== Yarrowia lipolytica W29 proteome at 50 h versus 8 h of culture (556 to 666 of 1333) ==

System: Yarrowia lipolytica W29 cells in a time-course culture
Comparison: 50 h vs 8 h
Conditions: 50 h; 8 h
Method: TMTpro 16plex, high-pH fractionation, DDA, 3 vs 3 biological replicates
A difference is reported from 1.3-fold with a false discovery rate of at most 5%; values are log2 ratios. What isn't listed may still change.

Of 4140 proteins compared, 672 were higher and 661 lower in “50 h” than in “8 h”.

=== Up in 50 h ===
Note:Similar to PDE2 3',5'-cyclic-nucleotide phosphodiesterase 2 (Saccharomyces cerevisiae (strain ATCC 204508 / S288c)) (YALI_ATCC20460_A002420.1): +0.8, 3/3 agree, q=0.01; Note:Protein of unknown function (YALI_ATCC20460_D000090.1): +0.8, 3/3 agree, q=0.01; Note:Similar to VAC14 Vacuole morphology and inheritance protein 14 (Saccharomyces cerevisiae (strain ATCC 204508 / S288c)) (YALI_ATCC20460_B009230.1): +0.8, 3/3 agree, q=0.007; Note:Protein of unknown function (YALI_ATCC20460_C005650.1): +0.8, 3/3 agree, q=0.02; Note:Similar to YSC84 Protein YSC84 (Saccharomyces cerevisiae (strain ATCC 204508 / S288c)) (YALI_ATCC20460_E002510.1): +0.8, 3/3 agree, q=0.003; Note:Similar to ypt-1 GTP-binding protein ypt1 (Neurospora crassa (strain ATCC 24698 / 74-OR23-1A / CBS 708.71 / DSM 1257 / FGSC 987)) (YALI_ATCC20460_D003330.1): +0.8, 3/3 agree, q=0.007; Note:Similar to YALI0C01133g Vacuolar membrane protease (Yarrowia lipolytica (strain CLIB 122 / E 150)) (YALI_ATCC20460_C000480.1): +0.8, 3/3 agree, q=0.006; Note:Similar to YKL133C Protein MRG3-like (Saccharomyces cerevisiae (strain ATCC 204508 / S288c)) (YALI_ATCC20460_E006840.1): +0.8, 3/3 agree, q=0.006; Note:Similar to rho1 GTP-binding protein rho1 (Schizosaccharomyces pombe (strain 972 / ATCC 24843)) (YALI_ATCC20460_E009420.1): +0.8, 3/3 agree, q=0.004; Note:Similar to egc1 Glucosylceramidase (Aspergillus fumigatus) (YALI_ATCC20460_B004430.1): +0.8, 3/3 agree, q=0.007; Note:Similar to GAS3 Probable 1,3-beta-glucanosyltransferase GAS3 (Saccharomyces cerevisiae (strain ATCC 204508 / S288c)) (YALI_ATCC20460_A001240.1): +0.8, 3/3 agree, q=0.006; Note:Similar to gto2 Glutathione S-transferase omega-like 2 (Schizosaccharomyces pombe (strain 972 / ATCC 24843)) (YALI_ATCC20460_B000970.1): +0.8, 3/3 agree, q=0.004; Note:Similar to MYO1 Myosin-1 (Yarrowia lipolytica (strain CLIB 122 / E 150)) (MYO1): +0.8, 3/3 agree, q=0.002; Note:Protein of unknown function (YALI_ATCC20460_B003860.1): +0.8, 3/3 agree, q=0.007; Note:Protein of unknown function (YALI_ATCC20460_F000980.1): +0.8, 3/3 agree, q=0.004; Note:Similar to ARB_01864 Secreted protein ARB_01864 (Arthroderma benhamiae (strain ATCC MYA-4681 / CBS 112371)) (YALI_ATCC20460_D005620.1): +0.8, 3/3 agree, q=0.005.
Note:Protein of unknown function (YALI_ATCC20460_D003130.1): +0.8, 3/3 agree, q=0.03; Note:Similar to pop1 WD repeat-containing protein pop1 (Schizosaccharomyces pombe (strain 972 / ATCC 24843)) (YALI_ATCC20460_A002950.1): +0.8, 3/3 agree, q=0.006; Note:Similar to SPAC589.05c Queuosine 5'-phosphate N-glycosylase/hydrolase (Schizosaccharomyces pombe (strain 972 / ATCC 24843)) (YALI_ATCC20460_A004970.1): +0.8, 3/3 agree, q=0.02; Note:Similar to PPIL3 Peptidyl-prolyl cis-trans isomerase-like 3 (Gallus gallus) (YALI_ATCC20460_A002790.1): +0.8, 3/3 agree, q=0.02; Note:Similar to PHO91 Low-affinity phosphate transporter PHO91 (Saccharomyces cerevisiae (strain ATCC 204508 / S288c)) (YALI_ATCC20460_E012670.1): +0.8, 3/3 agree, q=0.02; Note:Protein of unknown function (YALI_ATCC20460_F008060.1): +0.7, 3/3 agree, q=0.005; Note:Similar to NCR1 NPC intracellular sterol transporter 1-related protein 1 (Saccharomyces cerevisiae (strain ATCC 204508 / S288c)) (YALI_ATCC20460_C007880.1): +0.7, 3/3 agree, q=0.01; Note:Similar to PGR Protein PGR (Arabidopsis thaliana) (YALI_ATCC20460_F009570.1): +0.7, 3/3 agree, q=0.01; Note:Similar to COA3 Cytochrome c oxidase assembly factor 3, mitochondrial (Yarrowia lipolytica (strain CLIB 122 / E 150)) (COA3): +0.7, 3/3 agree, q=0.02; Note:Similar to TIP41 Type 2A phosphatase activator TIP41 (Saccharomyces cerevisiae (strain ATCC 204508 / S288c)) (YALI_ATCC20460_C008770.1): +0.7, 3/3 agree, q=0.03; Note:Similar to CIS3 Cell wall mannoprotein CIS3 (Saccharomyces cerevisiae (strain AWRI1631)) (YALI_ATCC20460_B008190.1): +0.7, 3/3 agree, q=0.004; Note:Protein of unknown function (YALI_ATCC20460_E008120.1): +0.7, 3/3 agree, q=0.008; Note:Similar to PHB2 Prohibitin-2 (Saccharomyces cerevisiae (strain ATCC 204508 / S288c)) (YALI_ATCC20460_B008270.1): +0.7, 3/3 agree, q=0.003; Note:Protein of unknown function (YALI_ATCC20460_D004380.1): +0.7, 3/3 agree, q=0.02; Note:Protein of unknown function (YALI_ATCC20460_D009410.1): +0.7, 3/3 agree, q=0.007; Note:Protein of unknown function (YALI_ATCC20460_F012720.1): +0.7, 3/3 agree, q=0.007.
Note:Similar to STT3 Dolichyl-diphosphooligosaccharide--protein glycosyltransferase subunit STT3 (Saccharomyces cerevisiae (strain ATCC 204508 / S288c)) (YALI_ATCC20460_B006580.1): +0.7, 3/3 agree, q=0.007; Note:Protein of unknown function (YALI_ATCC20460_E001550.1): +0.7, 3/3 agree, q=0.03; Note:Similar to HEM12 Uroporphyrinogen decarboxylase (Saccharomyces cerevisiae (strain ATCC 204508 / S288c)) (YALI_ATCC20460_C000700.1): +0.7, 3/3 agree, q=0.01; Note:Similar to UPF2 Regulator of nonsense transcripts UPF2 (Arabidopsis thaliana) (YALI_ATCC20460_E010130.1): +0.7, 2/2 agree, q=0.05; Note:Similar to ATG13 Autophagy-related protein 13 (Yarrowia lipolytica (strain CLIB 122 / E 150)) (ATG13): +0.7, 3/3 agree, q=0.02; Note:Protein of unknown function (YALI_ATCC20460_D006620.1): +0.7, 3/3 agree, q=0.01; Note:Similar to SNQ2 Protein SNQ2 (Saccharomyces cerevisiae (strain ATCC 204508 / S288c)) (YALI_ATCC20460_F007500.1): +0.7, 3/3 agree, q=0.005; Note:Similar to SYG1 Protein SYG1 (Saccharomyces cerevisiae (strain ATCC 204508 / S288c)) (YALI_ATCC20460_F006130.1): +0.7, 3/3 agree, q=0.02; Note:Similar to SHB17 Sedoheptulose 1,7-bisphosphatase (Saccharomyces cerevisiae (strain ATCC 204508 / S288c)) (YALI_ATCC20460_D003820.1): +0.7, 3/3 agree, q=0.007; Note:Similar to SQS1 Squalene synthase (Yarrowia lipolytica (strain CLIB 122 / E 150)) (SQS1): +0.7, 3/3 agree, q=0.01; YALI_ATCC20460_D001060.1: +0.7, 3/3 agree, q=0.01; Note:Protein of unknown function (YALI_ATCC20460_E009850.1): +0.7, 3/3 agree, q=0.04; Note:Similar to acmB Methyl acetate hydrolase (Gordonia sp. (strain TY-5)) (YALI_ATCC20460_A000450.1): +0.7, 3/3 agree, q=0.01; Note:Protein of unknown function (YALI_ATCC20460_B009380.1): +0.7, 3/3 agree, q=0.007; Note:Similar to abcC ABC multidrug transporter C (Aspergillus fumigatus (strain ATCC MYA-4609 / CBS 101355 / FGSC A1100 / Af293)) (YALI_ATCC20460_B001000.1): +0.7, 3/3 agree, q=0.004; Note:Similar to Man1b1 Endoplasmic reticulum mannosyl-oligosaccharide 1,2-alpha-mannosidase (Rattus norvegicus) (YALI_ATCC20460_D008260.1): +0.7, 3/3 agree, q=0.01.
Note:Similar to ITR2 Myo-inositol transporter 2 (Saccharomyces cerevisiae (strain ATCC 204508 / S288c)) (YALI_ATCC20460_F010060.1): +0.7, 3/3 agree, q=0.02; Note:Similar to GAP2 General amino-acid permease GAP2 (Candida albicans (strain SC5314 / ATCC MYA-2876)) (YALI_ATCC20460_C006640.1): +0.7, 3/3 agree, q=0.02; Note:Similar to NTE1 Lysophospholipase NTE1 (Yarrowia lipolytica (strain CLIB 122 / E 150)) (NTE1): +0.7, 3/3 agree, q=0.01; Note:Similar to PUT2 Delta-1-pyrroline-5-carboxylate dehydrogenase, mitochondrial (Saccharomyces cerevisiae (strain ATCC 204508 / S288c)) (YALI_ATCC20460_B003690.1): +0.7, 3/3 agree, q=0.02; Note:Similar to rhoC GTP-binding protein rhoC (Emericella nidulans (strain FGSC A4 / ATCC 38163 / CBS 112.46 / NRRL 194 / M139)) (YALI_ATCC20460_B005350.1): +0.7, 3/3 agree, q=0.02; Note:Similar to EO 2-methylene-furan-3-one reductase (Solanum lycopersicum) (YALI_ATCC20460_D000860.1): +0.7, 3/3 agree, q=0.009; Note:Protein of unknown function (YALI_ATCC20460_D002430.1): +0.7, 3/3 agree, q=0.008; YALI_ATCC20460_A001780.1: +0.7, 3/3 agree, q=0.03.

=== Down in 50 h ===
Note:Similar to RPL31 Large ribosomal subunit protein eL31 (Eremothecium gossypii (strain ATCC 10895 / CBS 109.51 / FGSC 9923 / NRRL Y-1056)) (YALI_ATCC20460_E010060.1): -0.8, 3/3 agree, q=0.002; Note:Similar to REH1 Cytoplasmic 60S subunit biogenesis factor REH1 (Saccharomyces cerevisiae (strain ATCC 204508 / S288c)) (YALI_ATCC20460_B003330.1): -0.8, 3/3 agree, q=0.004; Note:Similar to MEX67 mRNA export factor MEX67 (Candida albicans (strain SC5314 / ATCC MYA-2876)) (YALI_ATCC20460_A005530.1): -0.8, 3/3 agree, q=0.005; Note:Similar to DML1 Protein DML1 (Yarrowia lipolytica (strain CLIB 122 / E 150)) (DML1): -0.8, 3/3 agree, q=0.005; Note:Similar to RPB5 DNA-directed RNA polymerases I, II, and III subunit RPABC1 (Yarrowia lipolytica (strain CLIB 122 / E 150)) (RPB5): -0.8, 3/3 agree, q=0.005; Note:Similar to EIF2D Eukaryotic translation initiation factor 2D (Oryctolagus cuniculus) (YALI_ATCC20460_D005280.1): -0.8, 3/3 agree, q=0.005; Note:Protein of unknown function (YALI_ATCC20460_C003520.1): -0.8, 3/3 agree, q=0.008; Note:Protein of unknown function (YALI_ATCC20460_D002830.1): -0.8, 3/3 agree, q=0.04.
Note:Similar to ARO8 Aromatic/aminoadipate aminotransferase 1 (Saccharomyces cerevisiae (strain ATCC 204508 / S288c)) (YALI_ATCC20460_E008610.1): -0.8, 3/3 agree, q=0.004; Note:Protein of unknown function (YALI_ATCC20460_E000180.1): -0.8, 3/3 agree, q=0.006; Note:Similar to SRP14 Signal recognition particle subunit SRP14 (Saccharomyces cerevisiae (strain ATCC 204508 / S288c)) (YALI_ATCC20460_F010100.1): -0.8, 3/3 agree, q=0.005; Note:Similar to YDR541C Putative uncharacterized oxidoreductase YDR541C (Saccharomyces cerevisiae (strain ATCC 204508 / S288c)) (YALI_ATCC20460_D003650.1): -0.8, 3/3 agree, q=0.003; Note:Similar to CBG21705 Translation machinery-associated protein 7 homolog (Caenorhabditis briggsae) (YALI_ATCC20460_B008980.1): -0.8, 3/3 agree, q=0.04; Note:Similar to PRT1 Eukaryotic translation initiation factor 3 subunit B (Yarrowia lipolytica (strain CLIB 122 / E 150)) (PRT1): -0.8, 3/3 agree, q=0.002; Note:Similar to myo2 Myosin type-2 heavy chain 1 (Schizosaccharomyces pombe (strain 972 / ATCC 24843)) (YALI_ATCC20460_F005620.2): -0.8, 3/3 agree, q=0.01; Note:Similar to cdc22 Ribonucleoside-diphosphate reductase large chain (Schizosaccharomyces pombe (strain 972 / ATCC 24843)) (YALI_ATCC20460_F013200.1): -0.8, 3/3 agree, q=0.007.
Note:Similar to PAM18 Mitochondrial import inner membrane translocase subunit TIM14 (Yarrowia lipolytica (strain CLIB 122 / E 150)) (PAM18): -0.8, 3/3 agree, q=0.005; Note:Similar to san Probable N-acetyltransferase san (Drosophila melanogaster) (YALI_ATCC20460_A003310.1): -0.8, 3/3 agree, q=0.01; Note:Similar to MET1 Uroporphyrinogen-III C-methyltransferase (Saccharomyces cerevisiae (strain ATCC 204508 / S288c)) (YALI_ATCC20460_A000440.1): -0.8, 3/3 agree, q=0.03; Note:Similar to IPK1 Inositol-pentakisphosphate 2-kinase (Yarrowia lipolytica (strain CLIB 122 / E 150)) (IPK1): -0.8, 3/3 agree, q=0.007; Note:Similar to hyuC N-carbamoyl-L-amino-acid hydrolase (Rhizobium meliloti) (YALI_ATCC20460_A000940.1): -0.8, 3/3 agree, q=0.008; Note:Similar to DPH2 2-(3-amino-3-carboxypropyl)histidine synthase subunit 2 (Yarrowia lipolytica (strain CLIB 122 / E 150)) (DPH2): -0.8, 3/3 agree, q=0.05; Note:Similar to TRM112 Multifunctional methyltransferase subunit TRM112 (Saccharomyces cerevisiae (strain ATCC 204508 / S288c)) (YALI_ATCC20460_E010200.1): -0.8, 3/3 agree, q=0.01; Note:Similar to HYR1 Glutathione peroxidase-like peroxiredoxin HYR1 (Saccharomyces cerevisiae (strain ATCC 204508 / S288c)) (YALI_ATCC20460_E001090.1): -0.8, 3/3 agree, q=0.01.
Note:Similar to MET3 Sulfate adenylyltransferase (Yarrowia lipolytica (strain CLIB 122 / E 150)) (MET3): -0.8, 3/3 agree, q=0.005; Note:Similar to Adhfe1 Hydroxyacid-oxoacid transhydrogenase, mitochondrial (Rattus norvegicus) (YALI_ATCC20460_E006510.1): -0.8, 3/3 agree, q=0.004; Note:Similar to spp1 DNA primase small subunit (Schizosaccharomyces pombe (strain 972 / ATCC 24843)) (YALI_ATCC20460_B004420.1): -0.8, 2/2 agree, q=0.05; Note:Similar to SPBC3B9.05 Uncharacterized protein C3B9.05 (Schizosaccharomyces pombe (strain 972 / ATCC 24843)) (YALI_ATCC20460_E001110.1): -0.8, 3/3 agree, q=0.02; Note:Similar to YKL033W-A Probable pseudouridine-5'-phosphatase YKL033W-A (Saccharomyces cerevisiae (strain ATCC 204508 / S288c)) (YALI_ATCC20460_F010510.1): -0.8, 3/3 agree, q=0.006; Note:Similar to SPBC23E6.01c Uncharacterized RNA-binding protein C23E6.01c (Schizosaccharomyces pombe (strain 972 / ATCC 24843)) (YALI_ATCC20460_D001960.1): -0.8, 3/3 agree, q=0.02; Note:Protein of unknown function (YALI_ATCC20460_D008920.1): -0.8, 3/3 agree, q=0.004; Note:Similar to SDC1 COMPASS component SDC1 (Saccharomyces cerevisiae (strain ATCC 204508 / S288c)) (YALI_ATCC20460_B002270.1): -0.8, 3/3 agree, q=0.04.
Note:Similar to YJL055W LOG family protein YJL055W (Saccharomyces cerevisiae (strain ATCC 204508 / S288c)) (YALI_ATCC20460_D006930.1): -0.8, 3/3 agree, q=0.007; Note:Similar to RPL35 Large ribosomal subunit protein uL29 (Candida albicans (strain SC5314 / ATCC MYA-2876)) (YALI_ATCC20460_A003080.1): -0.8, 3/3 agree, q=0.007; Note:Similar to ERG13 Hydroxymethylglutaryl-CoA synthase (Saccharomyces cerevisiae (strain ATCC 204508 / S288c)) (YALI_ATCC20460_F012620.1): -0.8, 3/3 agree, q=0.003; Note:Similar to EGD2 Nascent polypeptide-associated complex subunit alpha (Yarrowia lipolytica (strain CLIB 122 / E 150)) (YALI_ATCC20460_C000230.1): -0.8, 3/3 agree, q=0.005; Note:Similar to ARO3 Phospho-2-dehydro-3-deoxyheptonate aldolase, phenylalanine-inhibited (Saccharomyces cerevisiae (strain ATCC 204508 / S288c)) (YALI_ATCC20460_B008080.1): -0.8, 3/3 agree, q=0.005; Note:Similar to YDJ1 Mitochondrial protein import protein MAS5 (Saccharomyces cerevisiae (strain ATCC 204508 / S288c)) (YALI_ATCC20460_F000370.1): -0.8, 3/3 agree, q=0.005; Note:Similar to Protein disulfide-isomerase (Humicola insolens) (YALI_ATCC20460_E001360.1): -0.8, 3/3 agree, q=0.007; Note:Similar to MRPL9 Large ribosomal subunit protein uL3m (Saccharomyces cerevisiae (strain ATCC 204508 / S288c)) (YALI_ATCC20460_F004350.1): -0.8, 3/3 agree, q=0.003.
Note:Similar to PRE9 Proteasome subunit alpha type-3 (Saccharomyces cerevisiae (strain ATCC 204508 / S288c)) (YALI_ATCC20460_C007360.1): -0.8, 3/3 agree, q=0.01; Note:Similar to LYS5 Saccharopine dehydrogenase (LYS5): -0.7, 3/3 agree, q=0.004; Note:Similar to ARO2 Chorismate synthase ARO2 (Saccharomyces cerevisiae (strain ATCC 204508 / S288c)) (YALI_ATCC20460_D007290.1): -0.7, 3/3 agree, q=0.006; Note:Similar to ADF1 Adherence factor (Candida albicans (strain SC5314 / ATCC MYA-2876)) (YALI_ATCC20460_E002730.1): -0.7, 3/3 agree, q=0.01; Note:Protein of unknown function (YALI_ATCC20460_A002870.1): -0.7, 3/3 agree, q=0.01; Note:Similar to pic1 Inner centromere protein pic1 (Schizosaccharomyces pombe (strain 972 / ATCC 24843)) (YALI_ATCC20460_F005820.1): -0.7, 3/3 agree, q=0.03; Note:Similar to CEF3 Elongation factor 3 (Candida albicans (strain SC5314 / ATCC MYA-2876)) (YALI_ATCC20460_E005540.1): -0.7, 3/3 agree, q=0.005; Note:Similar to mrpl38 Large ribosomal subunit protein uL14m (Schizosaccharomyces pombe (strain 972 / ATCC 24843)) (YALI_ATCC20460_F007290.1): -0.7, 3/3 agree, q=0.02.
Note:Similar to ATP23 Mitochondrial inner membrane protease ATP23 (Yarrowia lipolytica (strain CLIB 122 / E 150)) (ATP23): -0.7, 3/3 agree, q=0.008; Note:Similar to RPL10 Large ribosomal subunit protein uL16 (Saccharomyces cerevisiae (strain ATCC 204508 / S288c)) (YALI_ATCC20460_D005450.1): -0.7, 3/3 agree, q=0.003; Note:Similar to MRPL6 Large ribosomal subunit protein uL6m (Saccharomyces cerevisiae (strain ATCC 204508 / S288c)) (YALI_ATCC20460_F004330.1): -0.7, 3/3 agree, q=0.007; Note:Similar to STM1 Ribosome-associated protein STM1 (Candida albicans (strain SC5314 / ATCC MYA-2876)) (YALI_ATCC20460_C003810.1): -0.7, 3/3 agree, q=0.005; Note:Similar to PXR1 Protein PXR1 (Yarrowia lipolytica (strain CLIB 122 / E 150)) (PXR1): -0.7, 3/3 agree, q=0.009; Note:Similar to araE Arabinose-proton symporter (Klebsiella oxytoca) (YALI_ATCC20460_F007530.1): -0.7, 3/3 agree, q=0.03; Note:Similar to SCL1 Proteasome subunit alpha type-1 (Saccharomyces cerevisiae (strain ATCC 204508 / S288c)) (YALI_ATCC20460_C002350.1): -0.7, 3/3 agree, q=0.005.